# GLC7, Serine/threonine-protein phosphatase in Candida albicans

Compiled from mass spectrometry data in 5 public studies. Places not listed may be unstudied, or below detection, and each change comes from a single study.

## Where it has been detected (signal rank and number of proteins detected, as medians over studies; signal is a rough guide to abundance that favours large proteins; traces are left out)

- cultured cells  no. 440 of 3600 (3 studies, 280 to 720)
- bone marrow-derived macrophages (Mus musculus with Candida albicans)  no. 1600 of 9300 (1 study)

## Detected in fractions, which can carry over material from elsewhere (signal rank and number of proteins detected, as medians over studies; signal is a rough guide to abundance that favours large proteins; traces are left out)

- cultured cells, mitochondria  no. 560 of 2000 (1 study)